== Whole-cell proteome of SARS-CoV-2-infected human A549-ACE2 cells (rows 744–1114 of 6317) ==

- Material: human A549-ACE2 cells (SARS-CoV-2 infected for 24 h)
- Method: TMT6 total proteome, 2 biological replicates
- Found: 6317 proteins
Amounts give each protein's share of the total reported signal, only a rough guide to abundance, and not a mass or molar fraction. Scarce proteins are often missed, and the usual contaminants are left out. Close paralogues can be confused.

744. ABCF2 – ATP-binding cassette sub-family F member 2 [Q9UG63]	330 ppm
745. SEPTIN2 – Septin-2 [B5MCX3]	330 ppm
746. TPP2 – Tripeptidyl-peptidase 2 [P29144]	330 ppm
747. HARS1 – Histidine--tRNA ligase, cytoplasmic [A0A6Q8PHA5]	330 ppm
748. PDCD11 – Programmed cell death 11, isoform CRA_a [A0A3B3IUD7]	330 ppm
749. EHD1 – EH domain-containing protein 1 [A0A024R571]	330 ppm
750. EIF4H – Eukaryotic translation initiation factor 4H [Q15056]	330 ppm
751. WNK1 – Non-specific serine/threonine protein kinase [F5GWT4]	330 ppm
752. TES – Testin [Q9UGI8]	330 ppm
753. XPO7 – Exportin-7 [E7ESC6]	330 ppm
754. HNRNPD – Heterogeneous nuclear ribonucleoprotein D0 [Q14103]	330 ppm
755. PPFIA1 – Liprin-alpha-1 [A0A2R8Y7R9]	330 ppm
756. GPD2 – Glycerol-3-phosphate dehydrogenase, mitochondrial [P43304]	330 ppm
757. GOLGA5 – Golgin subfamily A member 5 [Q8TBA6]	330 ppm
758. SNRPA1 – U2 small nuclear ribonucleoprotein A' [P09661]	330 ppm
759. RPS19 – Small ribosomal subunit protein eS19 [P39019]	330 ppm
760. CTSD – Cathepsin D [A0A1B0GV23]	330 ppm
761. ENAH – Protein enabled homolog [Q8N8S7]	330 ppm
762. KIF11 – Kinesin-like protein KIF11 [P52732]	330 ppm
763. HEXIM1 – Protein HEXIM1 [O94992]	330 ppm
764. PLXNB2 – Plexin-B2 [O15031]	330 ppm
765. HEATR1 – HEAT repeat-containing protein 1 [Q9H583]	330 ppm
766. SYMPK – Symplekin [Q92797]	330 ppm
767. MRPS9 – Small ribosomal subunit protein uS9m [P82933]	330 ppm
768. ETF1 – Eukaryotic peptide chain release factor subunit 1 [P62495]	330 ppm
769. ALCAM – CD166 antigen [Q13740]	330 ppm
770. GSTP1 – Glutathione S-transferase P [A0A087X243]	330 ppm
771. OPA1 – Dynamin-like GTPase OPA1, mitochondrial [O60313]	330 ppm
772. AIMP1 – Aminoacyl tRNA synthase complex-interacting multifunctional protein 1 [Q12904]	330 ppm
773. NUP153 – Nuclear pore complex protein Nup153 [P49790]	330 ppm
774. DDX3X – RNA helicase [A0A0D9SF53]	330 ppm
775. NSDHL – Sterol-4-alpha-carboxylate 3-dehydrogenase, decarboxylating [Q15738]	330 ppm
776. POLD1 – DNA polymerase [M0R2B7]	330 ppm
777. CDC42BPB – Serine/threonine-protein kinase MRCK beta [Q9Y5S2]	330 ppm
778. SRP14 – Signal recognition particle 14 kDa protein [H0YLW0]	330 ppm
779. ATP6V1C1 – V-type proton ATPase subunit C [E7EV59]	330 ppm
780. ECPAS – Proteasome adapter and scaffold protein ECM29 [F6XAQ5]	330 ppm
781. RNPEP – Aminopeptidase B [Q9H4A4]	330 ppm
782. MTDH – Protein LYRIC [H0YBJ8]	320 ppm
783. HSDL2 – Hydroxysteroid dehydrogenase-like protein 2 [Q6YN16]	320 ppm
784. IDH2 – Isocitrate dehydrogenase [NADP], mitochondrial [P48735]	320 ppm
785. NUP155 – Nuclear pore complex protein Nup155 [O75694]	320 ppm
786. CD44 – CD44 antigen [H0Y2P0]	320 ppm
787. SRSF1 – Serine/arginine-rich splicing factor 1 [J3KTL2]	320 ppm
788. PSMA7 – Proteasome subunit alpha type-7 [O14818]	320 ppm
789. CEMIP2 – Cell surface hyaluronidase CEMIP2 [Q9UHN6]	320 ppm
790. SPCS2 – Microsomal signal peptidase 25 kDa subunit [A0A087WUC6]	320 ppm
791. DSTN – Destrin [P60981]	320 ppm
792. PLOD2 – Procollagen-lysine,2-oxoglutarate 5-dioxygenase 2 [O00469]	320 ppm
793. EDF1 – Endothelial differentiation-related factor 1 [O60869]	320 ppm
794. LIMCH1 – LIM and calponin homology domains-containing protein 1 [Q9UPQ0]	320 ppm
795. BUB3 – Mitotic checkpoint protein BUB3 [J3QT28]	320 ppm
796. TXLNG – Gamma-taxilin [Q9NUQ3]	320 ppm
797. TBCE – Tubulin-specific chaperone E [Q15813]	320 ppm
798. PSME3 – Proteasome activator complex subunit 3 [P61289]	320 ppm
799. RAI14 – Ankycorbin [Q9P0K7]	320 ppm
800. API5 – Apoptosis inhibitor 5 [Q9BZZ5]	320 ppm
801. CTPS1 – CTP synthase 1 [P17812]	320 ppm
802. ASNS – Asparagine synthetase [glutamine-hydrolyzing] [P08243]	320 ppm
803. PARN – Poly(A)-specific ribonuclease PARN [A0A494C0W0]	320 ppm
804. AHCTF1 – Protein ELYS [Q8WYP5]	320 ppm
805. CDV3 – Protein CDV3 homolog [D6R9V8]	320 ppm
806. CUX1 – Homeobox protein cut-like 1 [P39880]	320 ppm
807. PCYOX1 – Prenylcysteine oxidase 1 [Q9UHG3]	320 ppm
808. DNAJC8 – DnaJ homolog subfamily C member 8 [O75937]	320 ppm
809. RO60 – RNA-binding protein RO60 [P10155]	320 ppm
810. SET – Protein SET [Q01105]	320 ppm
811. SRSF7 – Serine/arginine-rich splicing factor 7 [Q16629]	320 ppm
812. THOP1 – Thimet oligopeptidase [P52888]	320 ppm
813. RPL36A – 60S ribosomal protein L36a [J3KQN4]	320 ppm
814. MDN1 – Midasin [Q9NU22]	320 ppm
815. CDC73 – Parafibromin [Q6P1J9]	320 ppm
816. EIF3G – Eukaryotic translation initiation factor 3 subunit G [O75821]	310 ppm
817. RPL9 – Large ribosomal subunit protein uL6 [P32969]	310 ppm
818. PRMT5 – Protein arginine N-methyltransferase 5 [O14744]	310 ppm
819. SUPT6H – Transcription elongation factor SPT6 [Q7KZ85]	310 ppm
820. OGDH – 2-oxoglutarate dehydrogenase complex component E1 [Q02218]	310 ppm
821. VAT1 – Synaptic vesicle membrane protein VAT-1 homolog [Q99536]	310 ppm
822. KIF4A – Chromosome-associated kinesin KIF4A [O95239]	310 ppm
823. ALDH1B1 – Aldehyde dehydrogenase X, mitochondrial [P30837]	310 ppm
824. GLOD4 – Glyoxalase domain-containing protein 4 [F6TLX2]	310 ppm
825. RPL30 – Large ribosomal subunit protein eL30 [P62888]	310 ppm
826. PACSIN2 – Protein kinase C and casein kinase substrate in neurons protein 2 [Q9UNF0]	310 ppm
827. GRPEL1 – GrpE protein homolog 1, mitochondrial [Q9HAV7]	310 ppm
828. ANP32A – Acidic leucine-rich nuclear phosphoprotein 32 family member A [P39687]	310 ppm
829. EIF3M – Eukaryotic translation initiation factor 3 subunit M [Q7L2H7]	310 ppm
830. ECH1 – Delta(3,5)-Delta(2,4)-dienoyl-CoA isomerase, mitochondrial [Q13011]	310 ppm
831. NDUFV1 – NADH dehydrogenase [ubiquinone] flavoprotein 1, mitochondrial [G3V0I5]	310 ppm
832. ATP6V1A – V-type proton ATPase catalytic subunit A [P38606]	310 ppm
833. NUP88 – Nuclear pore complex protein Nup88 [Q99567]	310 ppm
834. PPID – Peptidyl-prolyl cis-trans isomerase D [Q08752]	310 ppm
835. RPAP3 – RNA polymerase II-associated protein 3 [Q9H6T3]	310 ppm
836. RBM10 – RNA-binding protein 10 [P98175]	310 ppm
837. ASCC3 – Activating signal cointegrator 1 complex subunit 3 [Q8N3C0]	310 ppm
838. BIN1 – Myc box-dependent-interacting protein 1 [O00499]	310 ppm
839. FEN1 – Flap endonuclease 1 [P39748]	310 ppm
840. DDX27 – Probable ATP-dependent RNA helicase DDX27 [Q96GQ7]	310 ppm
841. PTPN11 – Tyrosine-protein phosphatase non-receptor type 11 [Q06124]	310 ppm
842. RAB1A – Ras-related protein Rab-1A [P62820]	310 ppm
843. HEXA – Beta-hexosaminidase [H3BP20]	310 ppm
844. H1-10 – Histone H1.10 [Q92522]	310 ppm
845. TRNT1 – CCA tRNA nucleotidyltransferase 1, mitochondrial [Q96Q11]	300 ppm
846. HMGCS1 – Hydroxymethylglutaryl-CoA synthase, cytoplasmic [Q01581]	300 ppm
847. PSIP1 – PC4 and SFRS1-interacting protein [O75475]	300 ppm
848. MYH14 – Myosin-14 [Q7Z406]	300 ppm
849. NUP160 – Nuclear pore complex protein Nup160 [Q12769]	300 ppm
850. ZC3H15 – Zinc finger CCCH domain-containing protein 15 [Q8WU90]	300 ppm
851. PUM3 – Pumilio homolog 3 [Q15397]	300 ppm
852. ATP6V1B2 – V-type proton ATPase subunit B, brain isoform [P21281]	300 ppm
853. PGM2 – Phosphopentomutase [Q96G03]	300 ppm
854. STOM – Stomatin [P27105]	300 ppm
855. UBA6 – Ubiquitin-like modifier-activating enzyme 6 [A0AVT1]	300 ppm
856. USP10 – Ubiquitin carboxyl-terminal hydrolase 10 [Q14694]	300 ppm
857. MRPS22 – 28S ribosomal protein S22, mitochondrial [G5E9W7]	300 ppm
858. PTK2 – Focal adhesion kinase 1 [Q05397]	300 ppm
859. MRPL45 – 39S ribosomal protein L45, mitochondrial [A0A087X2D5]	300 ppm
860. HMGB3 – High mobility group protein B3 [O15347]	300 ppm
861. NLRP2 – NACHT, LRR and PYD domains-containing protein 2 [Q9NX02]	300 ppm
862. USP8 – Ubiquitin carboxyl-terminal hydrolase 8 [P40818]	300 ppm
863. NOP14 – Nucleolar protein 14 [P78316]	300 ppm
864. ANP32B – Acidic leucine-rich nuclear phosphoprotein 32 family member B [Q92688]	300 ppm
865. PSMB5 – Proteasome subunit beta type-5 [P28074]	300 ppm
866. 7a – ORF7a protein [P0DTC7] from Severe acute respiratory syndrome coronavirus 2	300 ppm
867. UBAP2L – Ubiquitin-associated protein 2-like [F8W726]	300 ppm
868. PMM2 – Phosphomannomutase 2 [O15305]	300 ppm
869. ILF2 – Interleukin enhancer-binding factor 2 [Q12905]	300 ppm
870. FKBP10 – Peptidyl-prolyl cis-trans isomerase FKBP10 [Q96AY3]	300 ppm
871. TAGLN2 – Transgelin-2 [P37802]	300 ppm
872. DLST – Dihydrolipoyllysine-residue succinyltransferase component of 2-oxoglutarate dehydrogenase complex, mitochondrial [P36957]	300 ppm
873. ATAD3A – ATPase family AAA domain-containing protein 3A [Q9NVI7]	300 ppm
874. KIF21A – Kinesin-like protein KIF21A [Q7Z4S6]	300 ppm
875. RAB14 – Ras-related protein Rab-14 [P61106]	290 ppm
876. VIL1 – Villin-1 [P09327]	290 ppm
877. DARS2 – Aspartate--tRNA ligase, mitochondrial [Q6PI48]	290 ppm
878. FLOT1 – Flotillin [A2ABJ5]	290 ppm
879. ABCC4 – ATP-binding cassette sub-family C member 4 [O15439]	290 ppm
880. BSG – Basigin [P35613]	290 ppm
881. CORO1C – Coronin-1C [Q9ULV4]	290 ppm
882. CNTN1 – Contactin-1 [Q12860]	290 ppm
883. COMT – Catechol O-methyltransferase [A0A7I2V370]	290 ppm
884. SYNE2 – Nesprin-2 [Q8WXH0]	290 ppm
885. SLC7A5 – Large neutral amino acids transporter small subunit 1 [Q01650]	290 ppm
886. SART1 – U4/U6.U5 tri-snRNP-associated protein 1 [O43290]	290 ppm
887. KLC1 – Kinesin light chain [G3V5R9]	290 ppm
888. NUCB1 – Nucleobindin-1 [Q02818]	290 ppm
889. AKR1C3 – Aldo-keto reductase family 1 member C3 [A0A0A0MSS8]	290 ppm
890. RUFY1 – RUN and FYVE domain-containing protein 1 [Q96T51]	290 ppm
891. MRE11 – Double-strand break repair protein MRE11 [P49959]	290 ppm
892. PCNP – PEST proteolytic signal-containing nuclear protein [Q8WW12]	290 ppm
893. CDC27 – Cell division cycle 27, isoform CRA_c [G5EA36]	290 ppm
894. ACAA2 – 3-ketoacyl-CoA thiolase, mitochondrial [A0A0B4J2A4]	290 ppm
895. APRT – Adenine phosphoribosyltransferase [P07741]	290 ppm
896. MYLK – Myosin light chain kinase, smooth muscle [Q15746]	290 ppm
897. STMN1 – Stathmin [P16949]	290 ppm
898. RAP1GDS1 – Rap1 GTPase-GDP dissociation stimulator 1 [P52306]	290 ppm
899. DECR1 – 2,4-dienoyl-CoA reductase [(3E)-enoyl-CoA-producing], mitochondrial [Q16698]	290 ppm
900. CCDC93 – Coiled-coil domain-containing protein 93 [F8W9X7]	290 ppm
901. SAFB2 – Scaffold attachment factor B2 [Q14151]	290 ppm
902. MPRIP – Myosin phosphatase Rho-interacting protein [A0A494BZV2]	290 ppm
903. FAM50A – Protein FAM50A [Q14320]	290 ppm
904. RPL21 – Large ribosomal subunit protein eL21 [P46778]	290 ppm
905. CPSF6 – Cleavage and polyadenylation specificity factor subunit 6 [Q16630]	280 ppm
906. ACADVL – Very long-chain specific acyl-CoA dehydrogenase, mitochondrial [P49748]	280 ppm
907. MISP – Mitotic interactor and substrate of PLK1 [Q8IVT2]	280 ppm
908. U2SURP – U2 snRNP-associated SURP motif-containing protein [E7ET15]	280 ppm
909. PLS1 – Plastin-1 [Q14651]	280 ppm
910. ATP5PO – ATP synthase peripheral stalk subunit OSCP, mitochondrial [P48047]	280 ppm
911. DHX30 – ATP-dependent RNA helicase DHX30 [Q7L2E3]	280 ppm
912. TXLNA – Alpha-taxilin [P40222]	280 ppm
913. UBE2O – (E3-independent) E2 ubiquitin-conjugating enzyme [K7ES11]	280 ppm
914. HNRNPF – Heterogeneous nuclear ribonucleoprotein F [P52597]	280 ppm
915. STT3B – Dolichyl-diphosphooligosaccharide--protein glycosyltransferase subunit STT3B [Q8TCJ2]	280 ppm
916. EIF5A – Eukaryotic translation initiation factor 5A [I3L397]	280 ppm
917. CENPF – Centromere protein F [P49454]	280 ppm
918. CLASP2 – CLIP-associating protein 2 [E3W994]	280 ppm
919. NPLOC4 – Nuclear protein localization protein 4 homolog [Q8TAT6]	280 ppm
920. MAP7 – Ensconsin [Q14244]	280 ppm
921. TNS3 – Tensin-3 [Q68CZ2]	280 ppm
922. CNOT3 – CCR4-NOT transcription complex subunit 3 [O75175]	280 ppm
923. KPNA2 – Importin subunit alpha-1 [A0A7I2V351]	280 ppm
924. PIR – Pirin [O00625]	280 ppm
925. GNL3 – Guanine nucleotide-binding protein-like 3 [Q9BVP2]	280 ppm
926. RNF40 – E3 ubiquitin-protein ligase BRE1B [O75150]	280 ppm
927. UTP14A – U3 small nucleolar RNA-associated protein 14 homolog A [Q9BVJ6]	280 ppm
928. FKBP9 – Peptidyl-prolyl cis-trans isomerase FKBP9 [O95302]	280 ppm
929. PSMB6 – Proteasome subunit beta type-6 [P28072]	280 ppm
930. RAB8A – Ras-related protein Rab-8A [P61006]	280 ppm
931. CTR9 – RNA polymerase-associated protein CTR9 homolog [Q6PD62]	280 ppm
932. MRTO4 – mRNA turnover protein 4 homolog [Q9UKD2]	280 ppm
933. TACC2 – Transforming acidic coiled-coil-containing protein 2 [E7EMZ9]	280 ppm
934. POLA1 – DNA polymerase [A6NMQ1]	270 ppm
935. SCP2 – Sterol carrier protein 2 [P22307]	270 ppm
936. HTATIP2 – Protein HTATIP2 [Q9BUP3]	270 ppm
937. RBM39 – RNA-binding protein 39 [Q14498]	270 ppm
938. HMGB1 – High mobility group protein B1 [P09429]	270 ppm
939. SBDS – Ribosome maturation protein SBDS [A0A087X020]	270 ppm
940. NT5C3A – Cytosolic 5'-nucleotidase 3A [Q9H0P0]	270 ppm
941. SLC1A5 – Neutral amino acid transporter B(0) [Q15758]	270 ppm
942. CDH1 – Cadherin-1 [A0A087WXI5]	270 ppm
943. MYL12A – Myosin regulatory light chain 12A [J3QRS3]	270 ppm
944. DDX6 – Probable ATP-dependent RNA helicase DDX6 [P26196]	270 ppm
945. HSPB1 – Heat shock protein beta-1 [P04792]	270 ppm
946. STOML2 – Stomatin-like protein 2, mitochondrial [Q9UJZ1]	270 ppm
947. CRYZ – Quinone oxidoreductase [Q08257]	270 ppm
948. DDX54 – ATP-dependent RNA helicase DDX54 [Q8TDD1]	270 ppm
949. WBP11 – WW domain-binding protein 11 [Q9Y2W2]	270 ppm
950. VASP – Vasodilator-stimulated phosphoprotein [P50552]	270 ppm
951. EIF5 – Eukaryotic translation initiation factor 5 [P55010]	270 ppm
952. TIMM44 – Mitochondrial import inner membrane translocase subunit TIM44 [O43615]	270 ppm
953. ESD – S-formylglutathione hydrolase [P10768]	270 ppm
954. TRIP10 – Cdc42-interacting protein 4 [Q15642]	270 ppm
955. COTL1 – Coactosin-like protein [Q14019]	270 ppm
956. TSN – Component 3 of promoter of RISC [E9PGT1]	270 ppm
957. ESYT2 – Extended synaptotagmin-2 [A0FGR8]	270 ppm
958. PRDX1 – Peroxiredoxin-1 [A0A0A0MSI0]	270 ppm
959. RBM27 – RNA-binding protein 27 [Q9P2N5]	270 ppm
960. MTCL1 – Microtubule cross-linking factor 1 [Q9Y4B5]	270 ppm
961. MESD – LRP chaperone MESD [Q14696]	270 ppm
962. WASHC4 – WASH complex subunit 4 [A0A087X256]	270 ppm
963. SEC16A – Protein transport protein Sec16A [O15027]	270 ppm
964. RRS1 – Ribosome biogenesis regulatory protein homolog [Q15050]	270 ppm
965. HADH – Hydroxyacyl-coenzyme A dehydrogenase, mitochondrial [A0A0D9SFP2]	270 ppm
966. EIF3I – Eukaryotic translation initiation factor 3 subunit I [A0A7I2YQF8]	270 ppm
967. LRBA – Lipopolysaccharide-responsive and beige-like anchor protein [A0A494C1L5]	270 ppm
968. EPS8L2 – Epidermal growth factor receptor kinase substrate 8-like protein 2 [Q9H6S3]	270 ppm
969. TRIM25 – E3 ubiquitin/ISG15 ligase TRIM25 [Q14258]	270 ppm
970. SEC22B – Vesicle-trafficking protein SEC22b [O75396]	270 ppm
971. MRPS31 – Small ribosomal subunit protein mS31 [Q92665]	270 ppm
972. ACADM – Medium-chain specific acyl-CoA dehydrogenase, mitochondrial [B7Z9I1]	270 ppm
973. NOP16 – Nucleolar protein 16 [Q9Y3C1]	270 ppm
974. HIBCH – 3-hydroxyisobutyryl-CoA hydrolase, mitochondrial [Q6NVY1]	270 ppm
975. GPS1 – COP9 signalosome complex subunit 1 [A0A096LP07]	270 ppm
976. TCEA1 – Transcription elongation factor A protein 1 [A0A1W2PPZ5]	270 ppm
977. PSMA2 – Proteasome subunit alpha type [A0A024RA52]	270 ppm
978. MRPS15 – Small ribosomal subunit protein uS15m [P82914]	260 ppm
979. FKBP15 – FK506-binding protein 15 [Q5T1M5]	260 ppm
980. STUB1 – E3 ubiquitin-protein ligase CHIP [Q9UNE7]	260 ppm
981. COPS2 – COP9 signalosome complex subunit 2 [P61201]	260 ppm
982. PLAA – Phospholipase A-2-activating protein [Q9Y263]	260 ppm
983. ARHGAP12 – ARHGAP12 protein [Q1RLN5]	260 ppm
984. COPG2 – Coatomer subunit gamma-2 [Q9UBF2]	260 ppm
985. EGFR – Epidermal growth factor receptor [P00533]	260 ppm
986. GOLGA2 – Golgin subfamily A member 2 [A0A6Q8KRG2]	260 ppm
987. RNF20 – E3 ubiquitin-protein ligase BRE1A [Q5VTR2]	260 ppm
988. YWHAB – 14-3-3 protein beta/alpha [P31946]	260 ppm
989. BTF3 – Transcription factor BTF3 [P20290]	260 ppm
990. RHEB – GTP-binding protein Rheb [Q15382]	260 ppm
991. AP2A1 – AP-2 complex subunit alpha-1 [O95782]	260 ppm
992. WDR33 – pre-mRNA 3' end processing protein WDR33 [Q9C0J8]	260 ppm
993. H4C1 – Histone H4 [P62805]	260 ppm
994. BPTF – Nucleosome-remodeling factor subunit BPTF [F5GXF5]	260 ppm
995. SMARCA1 – Probable global transcription activator SNF2L1 [A0A0A0MRP6]	260 ppm
996. RPL10 – 60S ribosomal protein L10 [F8W7C6]	260 ppm
997. IGF2BP3 – Insulin-like growth factor 2 mRNA-binding protein 3 [O00425]	260 ppm
998. FARSA – Phenylalanine--tRNA ligase alpha subunit [Q9Y285]	260 ppm
999. NUDT5 – ADP-sugar pyrophosphatase [A6NFX8]	260 ppm
1000. KIF2A – Kinesin-like protein [A0A6Q8PG37]	260 ppm
1001. KHDRBS1 – KH domain-containing, RNA-binding, signal transduction-associated protein 1 [Q07666]	260 ppm
1002. LBR – Delta(14)-sterol reductase LBR [Q14739]	260 ppm
1003. EMC1 – ER membrane protein complex subunit 1 [Q8N766]	260 ppm
1004. RELA – RELA protein [Q2TAM5]	260 ppm
1005. LSG1 – Large subunit GTPase 1 homolog [Q9H089]	260 ppm
1006. CSNK2A1 – Casein kinase II subunit alpha [A0A2R8YD58]	260 ppm
1007. DLAT – Dihydrolipoyllysine-residue acetyltransferase component of pyruvate dehydrogenase complex, mitochondrial [P10515]	260 ppm
1008. BICD2 – Protein bicaudal D homolog 2 [Q8TD16]	260 ppm
1009. TLN2 – Talin-2 [Q9Y4G6]	260 ppm
1010. SRSF6 – Serine/arginine-rich splicing factor 6 [Q13247]	260 ppm
1011. PSMA6 – Proteasome subunit alpha type [G3V5Z7]	260 ppm
1012. UBE2L3 – Ubiquitin-conjugating enzyme E2 L3 [P68036]	260 ppm
1013. EFHD2 – EF-hand domain-containing protein D2 [Q96C19]	260 ppm
1014. DNAJB11 – DnaJ homolog subfamily B member 11 [Q9UBS4]	260 ppm
1015. CEP170 – Centrosomal protein of 170 kDa [Q5SW79]	250 ppm
1016. SUGP2 – SURP and G-patch domain-containing protein 2 [M0R2Z9]	250 ppm
1017. CRAT – Carnitine O-acetyltransferase [P43155]	250 ppm
1018. DOCK7 – Dedicator of cytokinesis protein 7 [Q96N67]	250 ppm
1019. TBCB – Tubulin-folding cofactor B [A0A494C0X0]	250 ppm
1020. STX5 – Syntaxin-5 [Q13190]	250 ppm
1021. ZNF326 – DBIRD complex subunit ZNF326 [Q5BKZ1]	250 ppm
1022. RRP1 – Ribosomal RNA processing protein 1 homolog A [P56182]	250 ppm
1023. GRIPAP1 – GRIP1-associated protein 1 [Q4V328]	250 ppm
1024. CUL2 – Cullin-2 [A0A0A0MTN0]	250 ppm
1025. NRDC – Nardilysin [O43847]	250 ppm
1026. CEBPZ – CCAAT/enhancer-binding protein zeta [Q03701]	250 ppm
1027. AKAP13 – A-kinase anchor protein 13 [Q12802]	250 ppm
1028. SNX1 – Sorting nexin-1 [Q13596]	250 ppm
1029. HNRNPH3 – Heterogeneous nuclear ribonucleoprotein H3 [P31942]	250 ppm
1030. ITPR3 – Inositol 1,4,5-trisphosphate-gated calcium channel ITPR3 [Q14573]	250 ppm
1031. SRSF9 – Serine/arginine-rich splicing factor 9 [Q13242]	250 ppm
1032. BMS1 – Ribosome biogenesis protein BMS1 homolog [Q14692]	250 ppm
1033. PARD3 – Partitioning defective 3 homolog [Q8TEW0]	250 ppm
1034. OSBP – Oxysterol-binding protein 1 [P22059]	250 ppm
1035. NUDCD1 – NudC domain-containing protein 1 [Q96RS6]	250 ppm
1036. EEF1E1 – Eukaryotic translation elongation factor 1 epsilon-1 [O43324]	250 ppm
1037. NAA10 – N-alpha-acetyltransferase 10 [P41227]	250 ppm
1038. GSPT1 – Eukaryotic peptide chain release factor GTP-binding subunit ERF3A [P15170]	250 ppm
1039. SRPRB – Signal recognition particle receptor subunit beta [Q9Y5M8]	250 ppm
1040. USP47 – Ubiquitin carboxyl-terminal hydrolase 47 [Q96K76]	250 ppm
1041. TST – Thiosulfate sulfurtransferase [Q16762]	250 ppm
1042. DBNL – Drebrin-like protein [B4DDD6]	250 ppm
1043. SCFD1 – Sec1 family domain-containing protein 1 [A0A7I2V3B4]	250 ppm
1044. KIF23 – Kinesin-like protein KIF23 [A0A7I2V5Y5]	250 ppm
1045. POLD3 – DNA polymerase delta subunit 3 [Q15054]	250 ppm
1046. ITSN2 – Intersectin-2 [A0A087WVF7]	250 ppm
1047. SNX2 – Sorting nexin-2 [O60749]	250 ppm
1048. BLVRA – Biliverdin reductase A [P53004]	250 ppm
1049. ACOX1 – Peroxisomal acyl-coenzyme A oxidase 1 [Q15067]	250 ppm
1050. PDS5B – Sister chromatid cohesion protein PDS5 homolog B [A9IYQ1]	250 ppm
1051. STT3A – Dolichyl-diphosphooligosaccharide--protein glycosyltransferase subunit STT3A [P46977]	250 ppm
1052. SLC25A11 – Mitochondrial 2-oxoglutarate/malate carrier protein [I3L1P8]	250 ppm
1053. GRHPR – Glyoxylate reductase/hydroxypyruvate reductase [Q9UBQ7]	250 ppm
1054. CDC5L – Cell division cycle 5-like protein [Q99459]	250 ppm
1055. FERMT2 – Fermitin family homolog 2 [Q96AC1]	250 ppm
1056. POLR2B – DNA-directed RNA polymerase subunit beta [C9J2Y9]	250 ppm
1057. TBRG4 – FAST kinase domain-containing protein 4 [Q969Z0]	250 ppm
1058. RBM34 – RNA-binding protein 34 [P42696]	240 ppm
1059. CFL2 – Cofilin-2 [Q9Y281]	240 ppm
1060. DHX36 – ATP-dependent DNA/RNA helicase DHX36 [Q9H2U1]	240 ppm
1061. ALDH16A1 – Aldehyde dehydrogenase family 16 member A1 [Q8IZ83]	240 ppm
1062. PDLIM5 – PDZ and LIM domain protein 5 [Q96HC4]	240 ppm
1063. RAB7A – Ras-related protein Rab-7a [P51149]	240 ppm
1064. EIF2AK2 – Interferon-induced, double-stranded RNA-activated protein kinase [P19525]	240 ppm
1065. AP2B1 – AP-2 complex subunit beta [P63010]	240 ppm
1066. BAG2 – BAG family molecular chaperone regulator 2 [O95816]	240 ppm
1067. KPNA6 – Importin subunit alpha-7 [O60684]	240 ppm
1068. PTPN1 – Tyrosine-protein phosphatase non-receptor type 1 [P18031]	240 ppm
1069. HNRNPAB – Heterogeneous nuclear ribonucleoprotein A/B [Q99729]	240 ppm
1070. AFDN – Afadin [A8MQ02]	240 ppm
1071. NCBP1 – Nuclear cap-binding protein subunit 1 [Q09161]	240 ppm
1072. PVR – Poliovirus receptor [A0A0A0MSA9]	240 ppm
1073. FAF2 – FAS-associated factor 2 [Q96CS3]	240 ppm
1074. RTF1 – RNA polymerase-associated protein RTF1 homolog [Q92541]	240 ppm
1075. MID1 – E3 ubiquitin-protein ligase Midline-1 [A0A6Q8PF94]	240 ppm
1076. CTPS2 – CTP synthase 2 [Q9NRF8]	240 ppm
1077. CAPG – Macrophage-capping protein [P40121]	240 ppm
1078. TFG – Protein TFG [A0A6Q8PFY7]	240 ppm
1079. RANBP1 – Ran-specific GTPase-activating protein [P43487]	240 ppm
1080. LIG3 – DNA ligase 3 [K7EQB6]	240 ppm
1081. RTN4 – Reticulon-4 [Q9NQC3]	240 ppm
1082. HDGFL2 – Hepatoma-derived growth factor-related protein 2 [Q7Z4V5]	240 ppm
1083. CPD – Carboxypeptidase D [O75976]	240 ppm
1084. TMEM43 – Transmembrane protein 43 [Q9BTV4]	240 ppm
1085. DHFR – Dihydrofolate reductase [P00374]	240 ppm
1086. HMBS – Hydroxymethylbilane synthase [A0A3B3IRR1]	240 ppm
1087. ITGB4 – Integrin beta-4 [P16144]	240 ppm
1088. PEPD – Xaa-Pro dipeptidase [P12955]	240 ppm
1089. PMPCA – Mitochondrial-processing peptidase subunit alpha [Q10713]	240 ppm
1090. KHSRP – Far upstream element-binding protein 2 [A0A087WTP3]	240 ppm
1091. SRSF3 – Serine/arginine-rich splicing factor 3 [P84103]	240 ppm
1092. ARFIP1 – Arfaptin-1 [P53367]	240 ppm
1093. MPHOSPH10 – U3 small nucleolar ribonucleoprotein protein MPP10 [O00566]	240 ppm
1094. RPS25 – Small ribosomal subunit protein eS25 [P62851]	240 ppm
1095. RBM12 – RNA-binding protein 12 [Q9NTZ6]	240 ppm
1096. RTRAF – RNA transcription, translation and transport factor protein [Q9Y224]	240 ppm
1097. NCAPD2 – Condensin complex subunit 1 [Q15021]	240 ppm
1098. AQR – RNA helicase aquarius [O60306]	240 ppm
1099. APEX1 – DNA-(apurinic or apyrimidinic site) endonuclease [G3V3M6]	240 ppm
1100. CHERP – Calcium homeostasis endoplasmic reticulum protein [J3QK89]	240 ppm
1101. PFKM – ATP-dependent 6-phosphofructokinase, muscle type [P08237]	240 ppm
1102. CPNE3 – Copine-3 [O75131]	240 ppm
1103. GNL2 – Nucleolar GTP-binding protein 2 [Q13823]	240 ppm
1104. CLPTM1 – Putative lipid scramblase CLPTM1 [O96005]	240 ppm
1105. FAM120A – Constitutive coactivator of PPAR-gamma-like protein 1 [A0A494C0Y9]	240 ppm
1106. UNC45A – Protein unc-45 homolog A [Q9H3U1]	240 ppm
1107. RCN2 – Reticulocalbin-2 [Q14257]	240 ppm
1108. RPL18A – Large ribosomal subunit protein eL20 [Q02543]	240 ppm
1109. IK – Protein Red [Q13123]	240 ppm
1110. ERMP1 – Endoplasmic reticulum metallopeptidase 1 [Q7Z2K6]	240 ppm
1111. DNM2 – Dynamin-2 [P50570]	240 ppm
1112. SF1 – Splicing factor 1 [H7C561]	240 ppm
1113. NDUFA10 – NADH dehydrogenase [ubiquinone] 1 alpha subcomplex subunit 10, mitochondrial [A0A7I2V594]	240 ppm
1114. PHGDH – D-3-phosphoglycerate dehydrogenase [A0A286YF22]	230 ppm